Tbl2, Transducin beta-like protein 2, Mus musculus [Q9R099] (entries 1 to 155 of 311)

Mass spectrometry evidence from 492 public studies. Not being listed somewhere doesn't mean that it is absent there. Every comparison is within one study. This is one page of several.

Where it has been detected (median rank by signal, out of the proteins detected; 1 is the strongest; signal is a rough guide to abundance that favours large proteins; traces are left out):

- round spermatids  rank 760 of 6100 (2 studies, 550 to 970)
- spermatocytes  rank 900 of 7000 (1 study)
- alveolar type 2 cells  rank 720 of 3700 (1 study)
- lung fibroblasts  rank 1000 of 7100 (1 study)
- pancreas  rank 700 of 2700 (5 studies, 250 to 1000)
- testis  rank 1000 of 5100 (8 studies, middle half 880 to 1300)
- colon epithelium (Mus musculus with Citrobacter rodentium)  rank 1200 of 6300 (1 study)
- MIN6 cells  rank 1200 of 5600 (2 studies, 900 to 1400)
- Paneth cells (Mus musculus with Salmonella enterica)  rank 1100 of 4600 (1 study)
- pancreatic islets  rank 1200 of 5900 (5 studies, 940 to 1700)
- hepatocytes  rank 1400 of 6600 (3 studies, 1200 to 1600)
- Y1 cells  rank 990 of 3400 (1 study)
- lung adenocarcinoma cells  rank 1300 of 5500 (1 study)
- dorsal root ganglion  rank 1500 of 7900 (3 studies, 1100 to 1700)
- Paneth cells  rank 1200 of 4600 (1 study)
- visceral adipose tissue  rank 1700 of 8700 (1 study)
- tendon  rank 1100 of 3600 (1 study)
- T-cell blasts  rank 1200 of 4100 (1 study)
- adipose tissue  rank 1600 of 6500 (1 study)
- prostate  rank 1100 of 3100 (2 studies, 1000 to 1100)
- N9 microglia  rank 1600 of 6300 (1 study)
- subcutaneous adipose tissue  rank 1900 of 8700 (1 study)
- epididymal white adipose tissue  rank 1400 of 4800 (5 studies, 1100 to 2300)
- MH22a cells  rank 1600 of 6300 (1 study)
- lymph node fibroblastic reticular cells  rank 1100 of 2800 (1 study)
- lacrimal gland  rank 800 of 1500 (1 study)
- Pfa1 embryonic fibroblasts  rank 920 of 1900 (1 study)
- spinal cord macrophages  rank 1900 of 8400 (1 study)
- gastric epithelial cells  rank 1400 of 4400 (1 study)
- Hepa 1-6 cells  rank 1700 of 6100 (2 studies, 1500 to 2000)
- spermatogonia  rank 1700 of 5900 (2 studies, 1600 to 1900)
- fibroblasts  rank 1800 of 6400 (2 studies, 1400 to 2200)
- pancreatic epithelial cells  rank 1600 of 5400 (1 study)
- cytotoxic T cells  rank 1800 of 6600 (5 studies, 1600 to 2100)
- peritoneal macrophages  rank 1900 of 6800 (1 study)
- Th17 cells  rank 1600 of 4600 (2 studies, 1500 to 1700)
- lineage-negative bone marrow cells  rank 1500 of 4000 (1 study)
- Neuro-2a cells  rank 1700 of 5200 (4 studies, 980 to 1900)
- small intestine epithelium  rank 1500 of 4200 (2 studies, 1000 to 2000)
- podocytes  rank 1700 of 5500 (2 studies, 1700 to 1800)
- blood progenitor cells  rank 2200 of 8300 (1 study)
- immortalized macrophages  rank 1700 of 4900 (1 study)
- pancreatic cancer organoids  rank 1700 of 5100 (1 study)
- liver  rank 1700 of 5100 (79 studies, middle half 1300 to 2100)
- ML-1 cells  rank 2000 of 7000 (1 study)
- TtT/GF cells  rank 1100 of 2000 (1 study)
- E0771 cells  rank 1900 of 6000 (1 study)
- colon epithelial cells  rank 1700 of 4700 (5 studies, 1200 to 2400)
- diaphragm  rank 1900 of 6100 (1 study)
- cardiac outflow tract  rank 2000 of 6200 (1 study)
- ileum  rank 2000 of 6100 (1 study)
- immortalized bone marrow-derived macrophages  rank 1900 of 5700 (2 studies, 1100 to 2700)
- embryo head  rank 2200 of 7400 (1 study)
- proximal colon  rank 2000 of 5900 (1 study)
- lymph node T cells  rank 2200 of 7000 (1 study)
- CD8+ T cells  rank 2100 of 6700 (12 studies, middle half 1700 to 2300)
- gonadal adipose tissue  rank 2100 of 6400 (1 study)
- sperm  rank 1700 of 4200 (3 studies, 940 to 1700)
- cortical cultures (Mus musculus with Human alphaherpesvirus 1)  rank 1700 of 4100 (1 study)
- activated splenocytes  rank 1900 of 5000 (1 study)
- embryo  rank 2000 of 5700 (1 study)
- B16-F10 cells  rank 2300 of 7400 (1 study)
- pericytes  rank 1900 of 5000 (1 study)
- muscle stem cells  rank 2100 of 5900 (2 studies, 960 to 3200)
- gonadal white adipocytes  rank 2400 of 7600 (1 study)
- EpH4 cells  rank 1200 of 1800 (1 study)
- stomach  rank 2400 of 7700 (3 studies, 2400 to 3100)
- small cell lung cancer cells  rank 2100 of 5700 (1 study)
- NSC-34 cells  rank 2200 of 6300 (1 study)
- tenocytes  rank 2200 of 6200 (1 study)
- retina  rank 1900 of 4500 (9 studies, middle half 1500 to 2500)
- KP-1 cells  rank 1700 of 3600 (1 study)
- aorta  rank 1900 of 4400 (3 studies, 220 to 3000)
- liver-recruited macrophages  rank 1900 of 4600 (1 study)
- paw skin  rank 2400 of 6900 (2 studies, 2200 to 2600)
- intestinal epithelial cells  rank 2400 of 7300 (1 study)
- Th2 cells  rank 2400 of 7200 (2 studies, 1900 to 2900)
- MutuDC cells  rank 2300 of 6400 (1 study)
- T cells  rank 2400 of 6800 (2 studies, 2200 to 2600)
- colon  rank 2200 of 5700 (6 studies, 1900 to 2800)
- distal colon  rank 2200 of 6000 (1 study)
- AML cells  rank 2200 of 5600 (1 study)
- thoracic aorta  rank 2600 of 7900 (1 study)
- forebrain excitatory neurons  rank 2000 of 4700 (1 study)
- Ba/F3 cells  rank 2100 of 5300 (2 studies, 2100 to 2200)
- skin  rank 1500 of 2700 (3 studies, 1500 to 2700)
- cortical astrocytes  rank 2400 of 6500 (1 study)
- bone marrow monocytes  rank 1900 of 4100 (1 study)
- LM3 cells  rank 2200 of 5800 (1 study)
- neural stem cells  rank 2400 of 6500 (2 studies, 1600 to 3200)
- cortical cultures  rank 1900 of 4200 (1 study)
- glomeruli  rank 3000 of 9700 (1 study)
- neural retina  rank 2400 of 6200 (2 studies, 2200 to 2500)
- embryonic fibroblasts  rank 2400 of 6400 (20 studies, middle half 1700 to 2800)
- Hoxb8 progenitor cells  rank 2100 of 4800 (1 study)
- cardiomyocytes  rank 2300 of 5800 (2 studies, 1600 to 3000)
- γδT17 cells  rank 2400 of 6100 (1 study)
- C2C12 cells  rank 2400 of 6100 (2 studies, 2200 to 2600)
- gastruloids  rank 2200 of 5000 (1 study)
- right atrium  rank 2300 of 5500 (2 studies, 2000 to 2600)
- circle of Willis  rank 2000 of 4000 (1 study)
- preosteoclasts  rank 2300 of 5600 (1 study)
- aortic root  rank 1500 of 2400 (1 study)
- natural killer cells  rank 2100 of 4600 (2 studies, 2100 to 2200)
- mini-oocytes  rank 2400 of 6000 (1 study)
- posterior presomitic mesoderm  rank 2700 of 7400 (1 study)
- sciatic nerve  rank 2600 of 6700 (4 studies, 2100 to 3100)
- spinal cord stem cell cultures  rank 2200 of 4900 (1 study)
- intestinal organoids  rank 2300 of 5300 (2 studies, 1800 to 2900)
- anterior presomitic mesoderm  rank 2800 of 7500 (1 study)
- left atrium  rank 2300 of 5300 (2 studies, 2000 to 2700)
- mIMCD-3 cells  rank 2300 of 5100 (2 studies, 2100 to 2500)
- superior mesenteric artery  rank 1600 of 2400 (1 study)
- cultured microglia  rank 2700 of 7000 (1 study)
- liver endothelial cells  rank 2100 of 4100 (1 study)
- forepaw  rank 1900 of 3500 (1 study)
- cortical neurons  rank 2500 of 6000 (5 studies, 2000 to 3200)
- head  rank 2500 of 5800 (1 study)
- hippocampal CA pyramidal cell layer  rank 2000 of 3800 (1 study)
- small intestine  rank 2700 of 6900 (1 study)
- dentate gyrus granule cell layer  rank 2000 of 3700 (1 study)
- mixed forebrain culture  rank 1900 of 3300 (1 study)
- hematopoietic progenitor cells  rank 2700 of 6600 (1 study)
- microglia  rank 2600 of 6000 (9 studies, middle half 2000 to 3600)
- intestine  rank 2900 of 7600 (3 studies, 1300 to 4100)
- IMG microglial cells  rank 3000 of 7700 (2 studies, 2800 to 3100)
- somites  rank 2900 of 7500 (1 study)
- skin fibroblasts  rank 2500 of 5400 (1 study)
- brown adipose tissue  rank 2300 of 4700 (8 studies, middle half 2100 to 3000)
- bone marrow inflammatory monocytes  rank 2800 of 6700 (1 study)
- submandibular gland  rank 2100 of 3900 (1 study)
- heart  rank 2300 of 4500 (9 studies, middle half 2200 to 3100)
- LLC cells  rank 2500 of 5500 (1 study)
- activated CD4+ T cells  rank 2300 of 4600 (2 studies, 2100 to 2600)
- lung tumor  rank 2400 of 5000 (2 studies, 2300 to 2600)
- KPK cells  rank 2100 of 3700 (1 study)
- primary myoblasts  rank 2500 of 5000 (2 studies, 2000 to 3000)
- C2C12 myotubes  rank 2100 of 3800 (3 studies, 1500 to 2300)
- embryonic stem cells  rank 2500 of 5200 (21 studies, middle half 2000 to 2800)
- RAW264.7 cells  rank 2500 of 5300 (3 studies, 2500 to 2700)
- dentate gyrus  rank 2400 of 4700 (1 study)
- right ventricle  rank 2500 of 4900 (3 studies, 2400 to 3300)
- naive CD4+ T cells  rank 2300 of 4200 (2 studies, 2200 to 2300)
- GT1-7 cells  rank 2100 of 3700 (1 study)
- kidney  rank 2900 of 6600 (13 studies, middle half 2300 to 3300)
- jejunum  rank 2600 of 5400 (3 studies, 1300 to 3000)
- splenic red pulp macrophages  rank 2800 of 6400 (1 study)
- NCU10K cells  rank 2100 of 3600 (1 study)
- astrocytes  rank 2900 of 6800 (2 studies, 2200 to 3700)
- lung  rank 2800 of 6300 (13 studies, middle half 2600 to 3200)
- kidney glomerulus  rank 3400 of 8800 (1 study)
- 3T3-L1 adipocytes  rank 2000 of 3000 (1 study)
- bone marrow-derived macrophages  rank 2800 of 6200 (7 studies, 2300 to 4400)
- hippocampal neurons  rank 3100 of 7300 (2 studies, 2500 to 3700)
- sublingual gland  rank 2300 of 3900 (1 study)